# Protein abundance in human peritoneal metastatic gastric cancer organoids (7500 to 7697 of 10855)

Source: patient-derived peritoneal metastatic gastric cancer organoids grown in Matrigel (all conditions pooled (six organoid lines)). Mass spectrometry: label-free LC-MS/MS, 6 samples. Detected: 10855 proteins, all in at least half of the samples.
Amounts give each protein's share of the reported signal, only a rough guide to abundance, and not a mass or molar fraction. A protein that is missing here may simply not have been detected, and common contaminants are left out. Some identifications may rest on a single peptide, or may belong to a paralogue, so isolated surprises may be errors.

7500. ZNF462: 7.5 ppm
7501. AKTIP: 7.5 ppm
7502. TYW3: 7.5 ppm
7503. ZNF808: 7.5 ppm, detected in 5 of 6
7504. C9orf72: 7.5 ppm
7505. FAM184A: 7.5 ppm
7506. JARID2: 7.5 ppm
7507. CRYAB: 7.5 ppm
7508. ZNF316: 7.5 ppm
7509. SMURF2: 7.5 ppm
7510. TBC1D2: 7.5 ppm
7511. ING5: 7.5 ppm
7512. PPP1R13B: 7.5 ppm
7513. GATAD1: 7.5 ppm
7514. SECISBP2L: 7.5 ppm
7515. ZNRF2: 7.5 ppm
7516. BACE2: 7.5 ppm
7517. RPL39L: 7.5 ppm, detected in 3 of 6
7518. NFAT5: 7.4 ppm
7519. LRP6: 7.4 ppm
7520. OGFOD2: 7.4 ppm
7521. KBTBD4: 7.4 ppm
7522. ZER1: 7.4 ppm
7523. MTBP: 7.4 ppm, detected in 5 of 6
7524. CARD11: 7.4 ppm, detected in 5 of 6
7525. BRCA1: 7.4 ppm
7526. BLM: 7.4 ppm
7527. SBF2: 7.4 ppm
7528. SMTN: 7.4 ppm
7529. ZDHHC17: 7.4 ppm
7530. ARID5B: 7.4 ppm
7531. TMEM35B: 7.4 ppm, detected in 5 of 6
7532. TADA1: 7.4 ppm
7533. TAGLN3: 7.4 ppm
7534. AP5Z1: 7.4 ppm
7535. SLX4: 7.4 ppm
7536. VPS13B: 7.4 ppm
7537. EAPP: 7.4 ppm
7538. SLC25A42: 7.4 ppm, detected in 5 of 6
7539. RBBP8: 7.4 ppm
7540. BRI3: 7.4 ppm
7541. PEX7: 7.4 ppm
7542. NR2C1: 7.4 ppm
7543. C3orf38: 7.4 ppm
7544. TUBGCP5: 7.4 ppm
7545. SMYD4: 7.4 ppm
7546. RCCD1: 7.4 ppm
7547. ARNT: 7.4 ppm
7548. NEBL: 7.4 ppm
7549. TFAP4: 7.3 ppm
7550. AMZ2: 7.3 ppm
7551. NKAPD1: 7.3 ppm, detected in 5 of 6
7552. CLK4: 7.3 ppm
7553. TTC14: 7.3 ppm
7554. LZTS2: 7.3 ppm
7555. ZBTB21: 7.3 ppm
7556. GAMT: 7.3 ppm, detected in 5 of 6
7557. PATZ1: 7.3 ppm
7558. IP6K1: 7.3 ppm
7559. UBE2J2: 7.3 ppm
7560. ICE1: 7.3 ppm
7561. ZFP36L1: 7.3 ppm
7562. WDR83: 7.3 ppm
7563. PPARD: 7.3 ppm
7564. POGK: 7.3 ppm
7565. CHML: 7.3 ppm
7566. NEFM: 7.3 ppm
7567. MYH6: 7.3 ppm
7568. ID1: 7.3 ppm
7569. WWTR1: 7.3 ppm, detected in 5 of 6
7570. RAD9A: 7.3 ppm
7571. AFAP1: 7.3 ppm
7572. BDH2: 7.3 ppm
7573. ADGRG6: 7.3 ppm
7574. ANO8: 7.3 ppm
7575. CD70: 7.3 ppm, detected in 3 of 6
7576. CPQ: 7.3 ppm
7577. TUBA3E: 7.3 ppm
7578. CBLB: 7.3 ppm
7579. USF1: 7.2 ppm
7580. JAG1: 7.2 ppm
7581. PGAP6: 7.2 ppm
7582. PIK3R2: 7.2 ppm
7583. ELOVL7: 7.2 ppm, detected in 5 of 6
7584. PIAS4: 7.2 ppm
7585. MBD4: 7.2 ppm
7586. KDM3A: 7.2 ppm
7587. TMCO6: 7.2 ppm, detected in 5 of 6
7588. PRKAR1B: 7.2 ppm, detected in 5 of 6
7589. SPICE1: 7.2 ppm, detected in 5 of 6
7590. CNOT8: 7.2 ppm
7591. ZHX3: 7.2 ppm
7592. GZMM: 7.2 ppm, detected in 4 of 6
7593. AUTS2: 7.2 ppm, detected in 5 of 6
7594. ORAI2: 7.2 ppm
7595. CACUL1: 7.2 ppm
7596. PPP2R5B: 7.2 ppm
7597. UPRT: 7.2 ppm
7598. BBS7: 7.2 ppm
7599. MBIP: 7.2 ppm
7600. SLC2A8: 7.2 ppm, detected in 5 of 6
7601. DNA2: 7.2 ppm, detected in 5 of 6
7602. RIMOC1: 7.2 ppm
7603. PIGX: 7.2 ppm
7604. KLHL9: 7.2 ppm
7605. WDR87: 7.2 ppm
7606. AOX1: 7.2 ppm
7607. HPSE: 7.2 ppm
7608. CPB2: 7.2 ppm
7609. MYO9A: 7.2 ppm
7610. NAA38: 7.2 ppm
7611. MFSD1: 7.1 ppm
7612. EEF1AKMT1: 7.1 ppm
7613. CAV2: 7.1 ppm, detected in 4 of 6
7614. RGP1: 7.1 ppm
7615. SS18L1: 7.1 ppm
7616. MUTYH: 7.1 ppm
7617. RAB30: 7.1 ppm
7618. TNFSF9: 7.1 ppm, detected in 5 of 6
7619. CPNE2: 7.1 ppm, detected in 5 of 6
7620. MSL3: 7.1 ppm
7621. F13B: 7.1 ppm, detected in 4 of 6
7622. DCAF10: 7.1 ppm
7623. B4GALT6: 7.1 ppm, detected in 4 of 6
7624. PPTC7: 7.1 ppm
7625. STON1: 7.1 ppm
7626. TMEM101: 7.1 ppm
7627. TSC1: 7.1 ppm
7628. MMP2: 7.1 ppm
7629. PALD1: 7.1 ppm
7630. VSIR: 7.1 ppm, detected in 5 of 6
7631. ADH7: 7.1 ppm
7632. PLA2G2D: 7.1 ppm
7633. ZBTB11: 7.1 ppm
7634. EXT1: 7.1 ppm
7635. UBN1: 7 ppm
7636. MIPOL1: 7 ppm, detected in 3 of 6
7637. ZSCAN21: 7 ppm
7638. ACADL: 7 ppm
7639. DKK3: 7 ppm, detected in 5 of 6
7640. MUC3A: 7 ppm, detected in 4 of 6
7641. FHL3: 7 ppm, detected in 5 of 6
7642. REV3L: 7 ppm
7643. ABCD4: 7 ppm
7644. KMT2E: 7 ppm
7645. KNL1: 7 ppm
7646. TENM3: 7 ppm, detected in 5 of 6
7647. STXBP4: 7 ppm
7648. GTF2IRD1: 7 ppm
7649. ZDHHC4: 7 ppm
7650. KLHL25: 7 ppm
7651. PIGB: 7 ppm
7652. C3orf33: 7 ppm
7653. SAMD9L: 7 ppm, detected in 4 of 6
7654. PIEZO2: 7 ppm
7655. FAM111B: 7 ppm
7656. NDUFA4L2: 7 ppm, detected in 5 of 6
7657. EVI5L: 7 ppm
7658. LDLRAP1: 7 ppm
7659. ITFG2: 7 ppm
7660. FRMD5: 7 ppm, detected in 5 of 6
7661. SLC29A3: 7 ppm
7662. TSC22D2: 6.9 ppm
7663. FBXL8: 6.9 ppm, detected in 5 of 6
7664. PCDH12: 6.9 ppm
7665. TMTC2: 6.9 ppm
7666. WDR20: 6.9 ppm
7667. PI3: 6.9 ppm, detected in 5 of 6
7668. N6AMT1: 6.9 ppm
7669. SMYD2: 6.9 ppm
7670. CFL2: 6.9 ppm, detected in 5 of 6
7671. PIGN: 6.9 ppm
7672. SLC43A2: 6.9 ppm
7673. TMEM129: 6.9 ppm
7674. PPP1R37: 6.9 ppm
7675. DTL: 6.9 ppm, detected in 5 of 6
7676. SNX13: 6.9 ppm
7677. PAQR4: 6.9 ppm
7678. PCSK5: 6.9 ppm, detected in 5 of 6
7679. WRAP53: 6.9 ppm
7680. NAPB: 6.9 ppm
7681. CYP4V2: 6.9 ppm
7682. TARS3: 6.9 ppm
7683. ZC3H3: 6.9 ppm, detected in 5 of 6
7684. EPN3: 6.9 ppm
7685. LIN9: 6.9 ppm
7686. GCNT1: 6.9 ppm
7687. ZCCHC4: 6.9 ppm, detected in 5 of 6
7688. EDRF1: 6.9 ppm
7689. RELB: 6.9 ppm
7690. LYPD3: 6.9 ppm, detected in 5 of 6
7691. VASN: 6.9 ppm, detected in 5 of 6
7692. WWP1: 6.8 ppm
7693. NPRL2: 6.8 ppm
7694. NXF3: 6.8 ppm, detected in 5 of 6
7695. CCDC62: 6.8 ppm, detected in 5 of 6
7696. GPN3: 6.8 ppm
7697. PKNOX1: 6.8 ppm